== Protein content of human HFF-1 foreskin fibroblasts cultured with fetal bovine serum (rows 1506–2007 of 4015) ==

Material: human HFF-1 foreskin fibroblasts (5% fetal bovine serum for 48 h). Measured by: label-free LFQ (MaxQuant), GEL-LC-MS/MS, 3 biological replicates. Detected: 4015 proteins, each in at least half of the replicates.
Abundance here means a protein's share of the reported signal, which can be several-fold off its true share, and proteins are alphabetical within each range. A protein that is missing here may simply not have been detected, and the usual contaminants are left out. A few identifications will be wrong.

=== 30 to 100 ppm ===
L-aminoadipate-semialdehyde dehydrogenase-phosphopantetheinyl transferase (AASDHPPT)
Multidrug resistance-associated protein 1 (ABCC1)
Palmitoyl-protein thioesterase ABHD10, mitochondrial (ABHD10)
Abl interactor 1 (ABI1)
3-ketoacyl-CoA thiolase, mitochondrial (ACAA2)
Acetyl-CoA carboxylase 1 (ACACA)
Medium-chain specific acyl-CoA dehydrogenase, mitochondrial (ACADM)
Acyl-coenzyme A thioesterase 9, mitochondrial (ACOT9)
Actin-like protein 6A (ACTL6A)
Actin-related protein 10 (ACTR10)
Double-stranded RNA-specific adenosine deaminase (ADAR)
Acireductone dioxygenase (ADI1)
ADP-ribosylhydrolase ARH3 (ADPRS)
Acylglycerol kinase, mitochondrial (AGK)
Glycogen debranching enzyme (AGL)
Type-1 angiotensin II receptor-associated protein (AGTRAP)
Protein ELYS (AHCTF1)
AH receptor-interacting protein (AIP)
Adenylate kinase isoenzyme 6 (AK6)
Aldehyde dehydrogenase X, mitochondrial (ALDH1B1)
Cytosolic 10-formyltetrahydrofolate dehydrogenase (ALDH1L1)
Mitochondrial 10-formyltetrahydrofolate dehydrogenase (ALDH1L2)
Dolichyl-phosphate beta-glucosyltransferase (ALG5)
Centrosome-associated protein ALMS1 (ALMS1)
AP-1 complex subunit sigma-1A (AP1S1)
Acylamino-acid-releasing enzyme (APEH)
DNA dC->dU-editing enzyme APOBEC-3C (APOBEC3C)
MICOS complex subunit MIC27 (APOOL)
ADP-ribosylation factor GTPase-activating protein 1 (ARFGAP1)
Arfaptin-1 (ARFIP1)
Rho guanine nucleotide exchange factor 2 (ARHGEF2)
ADP-ribosylation factor-like protein 2 (ARL2)
Acid ceramidase (ASAH1)
Asparagine synthetase [glutamine-hydrolyzing] (ASNS)
ATPase family AAA domain-containing protein 3A (ATAD3A)
Ubiquitin-like-conjugating enzyme ATG3 (ATG3)
Plasma membrane calcium-transporting ATPase 1 (ATP2B1)
Plasma membrane calcium-transporting ATPase 3 (ATP2B3)
ATP synthase F(0) complex subunit f, mitochondrial (ATP5MF)
V-type proton ATPase subunit S1 (ATP6AP1)
Renin receptor (ATP6AP2)
V-type proton ATPase 116 kDa subunit a 1 (ATP6V0A1)
V-type proton ATPase subunit C 1 (ATP6V1C1)
V-type proton ATPase subunit G 1 (ATP6V1G1)
V-type proton ATPase subunit H (ATP6V1H)
BAG family molecular chaperone regulator 3 (BAG3)
Bcl-2-associated transcription factor 1 (BCLAF1)
Protein bicaudal D homolog 2 (BICD2)
Bleomycin hydrolase (BLMH)
Golgi-resident adenosine 3',5'-bisphosphate 3'-phosphatase (BPNT2)
UPF0696 protein C11orf68 (C11orf68)
Multifunctional protein CAD (CAD)
Adenylyl cyclase-associated protein 2 (CAP2)
Histone-arginine methyltransferase CARM1 (CARM1)
Cysteine--tRNA ligase, cytoplasmic (CARS1)
Core-binding factor subunit beta (CBFB)
PAT complex subunit CCDC47 (CCDC47)
CCN family member 2 (CCN2)
G1/S-specific cyclin-D1 (CCND1)
Leukocyte surface antigen CD47 (CD47)
Cell division cycle 5-like protein (CDC5L)
Cadherin-11 (CDH11)
Cadherin-2 (CDH2)
Cyclin-dependent kinase 2 (CDK2)
Cyclin-dependent kinase 7 (CDK7)
Cyclin-dependent kinase inhibitor 1 (CDKN1A)
Cell migration-inducing and hyaluronan-binding protein (CEMIP)
Cilia- and flagella-associated protein 20 (CFAP20)
Protein cholesin (CHLSN)
Charged multivesicular body protein 1a (CHMP1A)
Charged multivesicular body protein 4b (CHMP4B)
Charged multivesicular body protein 6 (CHMP6)
CDGSH iron-sulfur domain-containing protein 2 (CISD2)
CAP-Gly domain-containing linker protein 1 (CLIP1)
Ceroid-lipofuscinosis neuronal protein 6 (CLN6)
Methylosome subunit pICln (CLNS1A)
Putative lipid scramblase CLPTM1 (CLPTM1)
Clathrin heavy chain 2 (CLTCL1)
Clustered mitochondria protein homolog (CLUH)
CCR4-NOT transcription complex subunit 1 (CNOT1)
Cytochrome c oxidase assembly factor 3 homolog, mitochondrial (COA3)
COMM domain-containing protein 2 (COMMD2)
COMM domain-containing protein 3 (COMMD3)
COMM domain-containing protein 4 (COMMD4)
COMM domain-containing protein 5 (COMMD5)
COP9 signalosome complex subunit 7b (COPS7B)
Coronin-7 (CORO7)
Cytochrome c oxidase assembly protein COX20, mitochondrial (COX20)
Cytochrome c oxidase subunit 6A1, mitochondrial (COX6A1)
Oxygen-dependent coproporphyrinogen-III oxidase, mitochondrial (CPOX)
Cleavage and polyadenylation specificity factor subunit 6 (CPSF6)
Crk-like protein (CRKL)
Casein kinase I isoform alpha (CSNK1A1/CSNK1A1L)
Casein kinase II subunit alpha' (CSNK2A2)
C-terminal-binding protein 1 (CTBP1)
Collagen triple helix repeat-containing protein 1 (CTHRC1)
Cullin-4B (CUL4B)
NADH-cytochrome b5 reductase 2 (CYB5R2)
Cytochrome b-245 chaperone 1 (CYBC1)
Lanosterol 14-alpha demethylase (CYP51A1)
Dystroglycan 1 (DAG1)
Deoxycytidine kinase (DCK)
Dynactin subunit 6 (DCTN6)
N(G),N(G)-dimethylarginine dimethylaminohydrolase 1 (DDAH1)
Putative hydrolase DDAH2 (DDAH2)
Discoidin domain-containing receptor 2 (DDR2)
DDRGK domain-containing protein 1 (DDRGK1)
ATP-dependent RNA helicase DDX42 (DDX42)
Dihydrofolate reductase (DHFR)
Dehydrogenase/reductase SDR family member 4 (DHRS4)
Pre-mRNA-splicing factor ATP-dependent RNA helicase DHX16 (DHX16)
ATP-dependent RNA helicase DHX29 (DHX29)
ATP-dependent RNA helicase DHX30 (DHX30)
Exosome complex exonuclease RRP44 (DIS3)
Dihydrolipoyllysine-residue acetyltransferase component of pyruvate dehydrogenase complex, mitochondrial (DLAT)
DnaJ homolog subfamily B member 1 (DNAJB1)
DnaJ homolog subfamily B member 4 (DNAJB4)
Dynamin-1-like protein (DNM1L)
Aspartyl aminopeptidase (DNPEP)
Dipeptidyl peptidase 9 (DPP9)
Developmentally-regulated GTP-binding protein 2 (DRG2)
Dynein light chain Tctex-type 3 (DYNLT3)
Delta(3,5)-Delta(2,4)-dienoyl-CoA isomerase, mitochondrial (ECH1)
Enoyl-CoA delta isomerase 1, mitochondrial (ECI1)
Proteasome adapter and scaffold protein ECM29 (ECPAS)
EF-hand domain-containing protein D2 (EFHD2)
Eukaryotic translation initiation factor 2A (EIF2A)
Interferon-induced, double-stranded RNA-activated protein kinase (EIF2AK2)
ER membrane protein complex subunit 3 (EMC3)
ER membrane protein complex subunit 8 (EMC8)
Ribosomal RNA small subunit methyltransferase NEP1 (EMG1)
Protein enabled homolog (ENAH)
Gamma-enolase (ENO2)
Enolase-phosphatase E1 (ENOPH1)
Band 4.1-like protein 2 (EPB41L2)
Ephrin type-A receptor 2 (EPHA2)
Erbin (ERBIN)
Exocyst complex component 1 (EXOC1)
Exocyst complex component 6B (EXOC6B)
Exosome complex component CSL4 (EXOSC1)
FAS-associated factor 2 (FAF2)
Oxaloacetate tautomerase FAHD2A, mitochondrial (FAHD2A/FAHD2B)
Protein FAM162A (FAM162A)
Protein FAM98B (FAM98B)
Squalene synthase (FDFT1)
Four and a half LIM domains protein 3 (FHL3)
Peptidyl-prolyl cis-trans isomerase FKBP14 (FKBP14)
Peptidyl-prolyl cis-trans isomerase FKBP7 (FKBP7)
Peptidyl-prolyl cis-trans isomerase FKBP8 (FKBP8)
Peptidyl-prolyl cis-trans isomerase FKBP9 (FKBP9)
Flotillin-2 (FLOT2)
Ketosamine-3-kinase (FN3KRP)
Fibronectin type III domain-containing protein 3B (FNDC3B)
Follistatin-related protein 1 (FSTL1)
Far upstream element-binding protein 3 (FUBP3)
Galactokinase (GALK1)
Glutamine amidotransferase-like class 1 domain-containing protein 1 (GATD1)
Growth/differentiation factor 15 (GDF15)
Gem-associated protein 5 (GEMIN5)
Gamma-glutamylcyclotransferase (GGCT)
Gamma-glutamyl hydrolase (GGH)
Beta-galactosidase (GLB1)
Golgi apparatus protein 1 (GLG1)
Golgi-associated plant pathogenesis-related protein 1 (GLIPR2)
Ganglioside GM2 activator (GM2A)
Mannose-1-phosphate guanylyltransferase regulatory subunit alpha (GMPPA)
Guanine nucleotide-binding protein subunit alpha-13 (GNA13)
Guanine nucleotide-binding protein G(i) subunit alpha-3 (GNAI3)
Glucosamine 6-phosphate N-acetyltransferase (GNPNAT1)
Glycerol-3-phosphate dehydrogenase, mitochondrial (GPD2)
COP9 signalosome complex subunit 1 (GPS1)
General transcription factor IIF subunit 2 (GTF2F2)
General transcription factor II-I (GTF2I)
GTP-binding protein 4 (GTPBP4)
Glycogen [starch] synthase, muscle (GYS1)
Histone H1.0 (H1-0)
Histone H1.10 (H1-10)
Hydroxyacylglutathione hydrolase, mitochondrial (HAGH)
Histone acetyltransferase type B catalytic subunit (HAT1)
Hexokinase-2 (HK2)
HLA class I histocompatibility antigen, B alpha chain (HLA-B)
Hydroxymethylglutaryl-CoA lyase, mitochondrial (HMGCL)
Heme oxygenase 1 (HMOX1)
Heterogeneous nuclear ribonucleoprotein H2 (HNRNPH2)
Heterochromatin protein 1-binding protein 3 (HP1BP3)
Hippocalcin-like protein 1 (HPCAL1/HPCA)
Hydroxysteroid dehydrogenase-like protein 2 (HSDL2)
Hsp70-binding protein 1 (HSPBP1)
Hydrocephalus-inducing protein homolog (HYDIN)
Isoamyl acetate-hydrolyzing esterase 1 homolog (IAH1)
Insulin-degrading enzyme (IDE)
Isocitrate dehydrogenase [NAD] subunit beta, mitochondrial (IDH3B)
Isocitrate dehydrogenase [NAD] subunit gamma, mitochondrial (IDH3G)
Gamma-interferon-inducible protein 16 (IFI16)
Intraflagellar transport protein 25 homolog (IFT25)
Intraflagellar transport protein 27 homolog (IFT27)
Insulin-like growth factor 2 mRNA-binding protein 1 (IGF2BP1)
Insulin-like growth factor 2 mRNA-binding protein 2 (IGF2BP2)
U3 small nucleolar ribonucleoprotein protein IMP3 (IMP3)
Ras GTPase-activating-like protein IQGAP3 (IQGAP3)
Integrin alpha-6 (ITGA6)
Integrin beta-5 (ITGB5)
Isovaleryl-CoA dehydrogenase, mitochondrial (IVD)
Jupiter microtubule associated homolog 1 (JPT1)
KN motif and ankyrin repeat domain-containing protein 1 (KANK1)
Kinesin-like protein KIF11 (KIF11)
Chromosome-associated kinesin KIF4A (KIF4A)
Kinesin light chain 1 (KLC1)
Kynurenine--oxoglutarate transaminase 3 (KYAT3)
Ragulator complex protein LAMTOR3 (LAMTOR3)
Protein lin-7 homolog C (LIN7C)
Lipase maturation factor 2 (LMF2)
Leucyl-cystinyl aminopeptidase (LNPEP)
Lipoma-preferred partner (LPP)
Leupaxin (LPXN)
Alpha-2-macroglobulin receptor-associated protein (LRPAP1)
U6 snRNA-associated Sm-like protein LSm6 (LSM6)
Lanosterol synthase (LSS)
Microtubule-actin cross-linking factor 1, isoforms 1/2/3/4/5 (MACF1)
Dolichyl-diphosphooligosaccharide--protein glycosyltransferase subunit MAGT1 (MAGT1)
m-AAA protease-interacting protein 1, mitochondrial (MAIP1)
Alpha-mannosidase 2 (MAN2A1)
Lysosomal alpha-mannosidase (MAN2B1)
Microtubule-associated protein 1A (MAP1A)
Dual specificity mitogen-activated protein kinase kinase 3 (MAP2K3)
MAP7 domain-containing protein 1 (MAP7D1)
Mitogen-activated protein kinase 14 (MAPK14)
E3 ubiquitin-protein ligase MARCHF5 (MARCHF5)
MARVEL domain-containing protein 1 (MARVELD1)
Cell surface glycoprotein MUC18 (MCAM)
Calcium uniporter protein, mitochondrial (MCU)
Protein MEMO1 (MEMO1)
Methionine aminopeptidase 1 (METAP1)
[F-actin]-monooxygenase MICAL1 (MICAL1)
[F-actin]-monooxygenase MICAL3 (MICAL3)
Malectin (MLEC)
MMS19 nucleotide excision repair protein homolog (MMS19)
MOB kinase activator 3A (MOB3A)
MOB-like protein phocein (MOB4)
Mitochondrial pyruvate carrier 2 (MPC2)
Myosin phosphatase Rho-interacting protein (MPRIP)
Myelin protein zero-like protein 1 (MPZL1)
Large ribosomal subunit protein uL1m (MRPL1)
Large ribosomal subunit protein uL11m (MRPL11)
Large ribosomal subunit protein bL12m (MRPL12)
Large ribosomal subunit protein uL14m (MRPL14)
Large ribosomal subunit protein uL16m (MRPL16)
Large ribosomal subunit protein bL17m (MRPL17)
Large ribosomal subunit protein bL19m (MRPL19)
Large ribosomal subunit protein bL28m (MRPL28)
Large ribosomal subunit protein uL3m (MRPL3)
Large ribosomal subunit protein uL4m (MRPL4)
Large ribosomal subunit protein mL43 (MRPL43)
Large ribosomal subunit protein uL29m (MRPL47)
Large ribosomal subunit protein mL48 (MRPL48)
Large ribosomal subunit protein mL62 (MRPL58)
Large ribosomal subunit protein bL9m (MRPL9)
Small ribosomal subunit protein uS17m (MRPS17)
Large ribosomal subunit protein mL66 (MRPS18A)
Small ribosomal subunit protein uS2m (MRPS2)
Ribosome-recycling factor, mitochondrial (MRRF)
DNA mismatch repair protein Msh6 (MSH6)
Hepatocyte growth factor-like protein (MST1)
Cytochrome c oxidase subunit 1 (MT-CO1)
Mitochondrial carrier homolog 1 (MTCH1)
Monofunctional C1-tetrahydrofolate synthase, mitochondrial (MTHFD1L)
Bifunctional methylenetetrahydrofolate dehydrogenase/cyclohydrolase, mitochondrial (MTHFD2)
Diphosphomevalonate decarboxylase (MVD)
Myosin light chain kinase, smooth muscle (MYLK)
Unconventional myosin-Ie (MYO1E)
Nuclear autoantigenic sperm protein (NASP)
RNA cytidine acetyltransferase (NAT10)
Condensin complex subunit 1 (NCAPD2)
Protein NDRG3 (NDRG3)
NADH dehydrogenase [ubiquinone] 1 alpha subcomplex subunit 10, mitochondrial (NDUFA10)
NADH dehydrogenase [ubiquinone] 1 alpha subcomplex subunit 11 (NDUFA11)
NADH dehydrogenase [ubiquinone] 1 alpha subcomplex subunit 8 (NDUFA8)
Acyl carrier protein, mitochondrial (NDUFAB1)
NADH dehydrogenase [ubiquinone] 1 alpha subcomplex assembly factor 2 (NDUFAF2)
NADH dehydrogenase [ubiquinone] 1 subunit C2 (NDUFC2/NDUFC2-KCTD14)
NADH dehydrogenase [ubiquinone] iron-sulfur protein 5 (NDUFS5)
NADH dehydrogenase [ubiquinone] flavoprotein 1, mitochondrial (NDUFV1)
Serine/threonine-protein kinase Nek9 (NEK9)
Cysteine desulfurase (NFS1)
Na(+)/H(+) exchange regulatory cofactor NHE-RF2 (NHERF2)
H/ACA ribonucleoprotein complex subunit 2 (NHP2)
Protein NipSnap homolog 1 (NIPSNAP1)
Protein NipSnap homolog 2 (NIPSNAP2)
Omega-amidase NIT2 (NIT2)
BOS complex subunit NOMO2 (NOMO2/NOMO3)
28S rRNA (cytosine(4447)-C(5))-methyltransferase (NOP2)
Nucleolar protein 56 (NOP56)
NPC intracellular cholesterol transporter 1 (NPC1)
Nuclear protein localization protein 4 homolog (NPLOC4)
Neuroplastin (NPTN)
Ribosyldihydronicotinamide dehydrogenase [quinone] (NQO2)
Nuclear receptor-binding protein (NRBP1)
NSFL1 cofactor p47 (NSFL1C)
RNA cytosine C(5)-methyltransferase NSUN2 (NSUN2)
5'(3')-deoxyribonucleotidase, cytosolic type (NT5C)
Cytosolic purine 5'-nucleotidase (NT5C2)
Cancer-related nucleoside-triphosphatase (NTPCR)
Nuclear ubiquitous casein and cyclin-dependent kinase substrate 1 (NUCKS1)
U8 snoRNA-decapping enzyme (NUDT16)
Nucleoporin Nup43 (NUP43)
OCIA domain-containing protein 1 (OCIAD1)
Oxysterol-binding protein 1 (OSBP)
Oxysterol-binding protein-related protein 8 (OSBPL8)
Osteoclast-stimulating factor 1 (OSTF1)
Prolyl 3-hydroxylase 3 (P3H3)
Prolyl 4-hydroxylase subunit alpha-1 (P4HA1)
Protein kinase C and casein kinase substrate in neurons protein 2 (PACSIN2)
Protein PBDC1 (PBDC1)
Lymphokine-activated killer T-cell-originated protein kinase (PBK)
Pterin-4-alpha-carbinolamine dehydratase (PCBD1)
Phosphoenolpyruvate carboxykinase [GTP], mitochondrial (PCK2)
Choline-phosphate cytidylyltransferase A (PCYT1A)
Ethanolamine-phosphate cytidylyltransferase (PCYT2)
28 kDa heat- and acid-stable phosphoprotein (PDAP1)
Programmed cell death protein 5 (PDCD5)
Platelet-derived growth factor receptor beta (PDGFRB)
Proline-, glutamic acid- and leucine-rich protein 1 (PELP1)
Peroxisomal membrane protein 11B (PEX11B)
Phosphoribosylformylglycinamidine synthase (PFAS)
Prefoldin subunit 2 (PFDN2)
Prefoldin subunit 5 (PFDN5)
ATP-dependent 6-phosphofructokinase, muscle type (PFKM)
Phosphoglucomutase-1 (PGM1)
Phosphopentomutase (PGM2)
14 kDa phosphohistidine phosphatase (PHPT1)
Phosphatidylinositol transfer protein alpha isoform (PITPNA)
1-phosphatidylinositol 4,5-bisphosphate phosphodiesterase beta-3 (PLCB3)
Pyridoxal phosphate homeostasis protein (PLPBP)
Mitochondrial-processing peptidase subunit beta (PMPCB)
Patatin-like phospholipase domain-containing protein 6 (PNPLA6)
Pyridoxine-5'-phosphate oxidase (PNPO)
DNA-directed RNA polymerases I, II, and III subunit RPABC1 (POLR2E)
NADPH--cytochrome P450 reductase (POR)
Inorganic pyrophosphatase 2, mitochondrial (PPA2)
Liprin-beta-1 (PPFIBP1)
Peptidyl-prolyl cis-trans isomerase H (PPIH)
Peptidyl-prolyl cis-trans isomerase-like 1 (PPIL1)
Serine/threonine-protein phosphatase 2A catalytic subunit alpha isoform (PPP2CA)
Serine/threonine-protein phosphatase 2A catalytic subunit beta isoform (PPP2CB)
Prolyl endopeptidase (PREP)
cAMP-dependent protein kinase catalytic subunit beta (PRKACB)
5'-AMP-activated protein kinase subunit gamma-1 (PRKAG1)
cAMP-dependent protein kinase type II-alpha regulatory subunit (PRKAR2A)
Interferon-inducible double-stranded RNA-dependent protein kinase activator A (PRKRA)
Protein arginine N-methyltransferase 5 (PRMT5)
Ribose-phosphate pyrophosphokinase 2 (PRPS2)
Protein PRRC1 (PRRC1)
PC4 and SFRS1-interacting protein (PSIP1)
Paraspeckle component 1 (PSPC1)
Proline-serine-threonine phosphatase-interacting protein 2 (PSTPIP2)
Prostaglandin E synthase 2 (PTGES2)
Prostaglandin G/H synthase 1 (PTGS1)
Tyrosine-protein phosphatase non-receptor type 11 (PTPN11)
Pituitary tumor-transforming gene 1 protein-interacting protein (PTTG1IP)
Pyrroline-5-carboxylate reductase 1, mitochondrial (PYCR1)
Sulfhydryl oxidase 1 (QSOX1)
Rab11 family-interacting protein 5 (RAB11FIP5)
Ras-related protein Rab-23 (RAB23)
Ras-related protein Rab-34 (RAB34)
Rab3 GTPase-activating protein catalytic subunit (RAB3GAP1)
Prenylated Rab acceptor protein 1 (RABAC1)
Rab GTPase-binding effector protein 1 (RABEP1)
Rab-like protein 3 (RABL3)
Ras-related protein Rap-2b (RAP2B)
Serine hydrolase RBBP9 (RBBP9)
RNA-binding protein 12 (RBM12)
RNA-binding protein 15 (RBM15)
RNA-binding protein 25 (RBM25)
RNA-binding motif, single-stranded-interacting protein 1 (RBMS1)
RNA-binding motif, single-stranded-interacting protein 2 (RBMS2)
E3 ubiquitin-protein ligase RBX1 (RBX1)
Regulator of chromosome condensation (RCC1)
Radixin (RDX)
All-trans-retinol 13,14-reductase (RETSAT)
Chaperone Ric-8A (RIC8A)
Replication protein A 70 kDa DNA-binding subunit (RPA1)
Replication protein A 32 kDa subunit (RPA2)
Ribonuclease P protein subunit p30 (RPP30)
Ras-related GTP-binding protein C (RRAGC/RRAGD)
Phosphatidylinositol-3-phosphatase SAC1 (SACM1L)
SUMO-activating enzyme subunit 1 (SAE1)
Scaffold attachment factor B1 (SAFB)
Spliceosome associated factor 3, U4/U6 recycling protein (SART3)
Sec1 family domain-containing protein 1 (SCFD1)
Protein SCO1 homolog, mitochondrial (SCO1)
N-terminal kinase-like protein (SCYL1)
Succinate dehydrogenase [ubiquinone] iron-sulfur subunit, mitochondrial (SDHB)
SEC23-interacting protein (SEC23IP)
Protein transport protein Sec24A (SEC24A)
Translocation protein SEC62 (SEC62)
Translocation protein SEC63 homolog (SEC63)
Protein sel-1 homolog 1 (SEL1L)
Leukocyte elastase inhibitor (SERPINB1)
Splicing factor 1 (SF1)
Splicing factor 3A subunit 2 (SF3A2)
Splicing factor 3B subunit 4 (SF3B4)
Small glutamine-rich tetratricopeptide repeat-containing protein alpha (SGTA)
Signal-induced proliferation-associated protein 1 (SIPA1)
Superkiller complex protein 8 (SKIC8)
Mitochondrial carnitine/acylcarnitine carrier protein (SLC25A20)
Zinc transporter 7 (SLC30A7)
Sodium-coupled neutral amino acid symporter 2 (SLC38A2)
Structural maintenance of chromosomes protein 2 (SMC2)
Spermine synthase (SMS)
Smoothelin (SMTN)
Synaptosomal-associated protein 23 (SNAP23)
Synaptosomal-associated protein 29 (SNAP29)
U5 small nuclear ribonucleoprotein 200 kDa helicase (SNRNP200)
U5 small nuclear ribonucleoprotein 40 kDa protein (SNRNP40)
U1 small nuclear ribonucleoprotein 70 kDa (SNRNP70)
U1 small nuclear ribonucleoprotein C (SNRPC)
Sorting nexin-1 (SNX1)
Sepiapterin reductase (SPR)
SPRY domain-containing protein 4 (SPRYD4)
Serine palmitoyltransferase 1 (SPTLC1)
Signal recognition particle subunit SRP54 (SRP54)
Signal recognition particle subunit SRP72 (SRP72)
Signal recognition particle 9 kDa protein (SRP9)
Signal recognition particle receptor subunit alpha (SRPRA)
Serrate RNA effector molecule homolog (SRRT)
Serine/arginine-rich splicing factor 2 (SRSF2)
Signal transducer and activator of transcription 2 (STAT2)
Signal transducer and activator of transcription 6 (STAT6)
Serine/threonine-protein kinase 10 (STK10)
E3 ubiquitin-protein ligase CHIP (STUB1)
Syntaxin-7 (STX7)
Succinate--CoA ligase [ADP-forming] subunit beta, mitochondrial (SUCLA2)
Succinate--CoA ligase [GDP-forming] subunit beta, mitochondrial (SUCLG2)
Inactive C-alpha-formylglycine-generating enzyme 2 (SUMF2)
SUN domain-containing protein 2 (SUN2)
Nesprin-1 (SYNE1)
Synaptogyrin-1 (SYNGR1)
Translational activator of cytochrome c oxidase 1 (TACO1)
TBC1 domain family member 2A (TBC1D2)
Transducin beta-like protein 2 (TBL2)
Transcription elongation regulator 1 (TCERG1)
Transcription factor A, mitochondrial (TFAM)
Thrombospondin-4 (THBS4)
Mitochondrial import inner membrane translocase subunit Tim23 (TIMM23)
Mitochondrial import inner membrane translocase subunit TIM44 (TIMM44)
Metalloproteinase inhibitor 2 (TIMP2)
Tight junction protein 2 (TJP2)
Thymidine kinase, cytosolic (TK1)
Putative divalent cation/proton antiporter TMEM165 (TMEM165)
Transmembrane protein 41B (TMEM41B)
Transportin-3 (TNPO3)
Mitochondrial import receptor subunit TOM20 homolog (TOMM20)
Mitochondrial import receptor subunit TOM22 homolog (TOMM22)
Mitochondrial import receptor subunit TOM70 (TOMM70)
DNA topoisomerase 1 (TOP1)
Torsin-1A-interacting protein 2 (TOR1AIP2)
Trophoblast glycoprotein (TPBG)
Transformer-2 protein homolog alpha (TRA2A)
Heat shock protein 75 kDa, mitochondrial (TRAP1)
Trafficking protein particle complex subunit 4 (TRAPPC4)
Trafficking protein particle complex subunit 5 (TRAPPC5)
E3 ubiquitin/ISG15 ligase TRIM25 (TRIM25)
TRIO and F-actin-binding protein (TRIOBP)
Tumor susceptibility gene 101 protein (TSG101)
Translin-associated protein X (TSNAX)
Thiosulfate sulfurtransferase (TST)
Tubulin alpha-4A chain (TUBA4A)
Tubulin gamma-1 chain (TUBG1/TUBG2)
Thioredoxin domain-containing protein 9 (TXNDC9)
U2 snRNP-associated SURP motif-containing protein (U2SURP)
SUMO-activating enzyme subunit 2 (UBA2)
Ubiquitin-like modifier-activating enzyme 5 (UBA5)
Ubiquitin-conjugating enzyme E2 H (UBE2H)
Ubiquitin-conjugating enzyme E2 S (UBE2S)
Ubiquitin-conjugating enzyme E2 variant 2 (UBE2V2)
Ubiquitin-like domain-containing CTD phosphatase 1 (UBLCP1)
UBX domain-containing protein 1 (UBXN1)
Ubiquitin carboxyl-terminal hydrolase isozyme L3 (UCHL3)
Ubiquitin carboxyl-terminal hydrolase isozyme L5 (UCHL5)
E3 UFM1-protein ligase 1 (UFL1)
Uridine 5'-monophosphate synthase (UMPS)
Ubiquinol-cytochrome c reductase complex assembly factor 1 (UQCC1)
Ubiquitin carboxyl-terminal hydrolase 10 (USP10)
Ubiquitin carboxyl-terminal hydrolase 47 (USP47)
Ubiquitin carboxyl-terminal hydrolase 7 (USP7)
Utrophin (UTRN)
Protein VAC14 homolog (VAC14)
Vasorin (VASN)
Vitamin K epoxide reductase complex subunit 1 (VKORC1)
Vitamin K epoxide reductase complex subunit 1-like protein 1 (VKORC1L1)
Vacuolar protein-sorting-associated protein 25 (VPS25)
Vacuolar protein sorting-associated protein 4A (VPS4A)
Vacuolar protein sorting-associated protein 52 homolog (VPS52)
WASH complex subunit 4 (WASHC4)
Xaa-Pro aminopeptidase 1 (XPNPEP1)
Exportin-T (XPOT)
5'-3' exoribonuclease 2 (XRN2)
Protein YIPF4 (YIPF4)
YTH domain-containing family protein 2 (YTHDF2)
Zinc finger CCCH-type antiviral protein 1 (ZC3HAV1)
BUB3-interacting and GLEBS motif-containing protein ZNF207 (ZNF207)
Protein ZNRD2 (ZNRD2)